Title: SSHG_02577 Esterase, Streptomyces albus [D6B8J2]

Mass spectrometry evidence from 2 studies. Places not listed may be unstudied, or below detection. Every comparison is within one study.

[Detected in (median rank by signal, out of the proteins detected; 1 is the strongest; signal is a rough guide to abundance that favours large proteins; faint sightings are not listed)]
  cultured cells  no. 1300 of 2200 (1 study)

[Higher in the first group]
  Streptomyces albus cultures grown in test tubes for 1 day | 1 copy of CYP119 vs control strain without CYP119 | 2.7× (n=6)
  Streptomyces albus cultures grown in test tubes for 1 day | 3 copies of CYP119 vs control strain without CYP119 | 2.2× (n=6)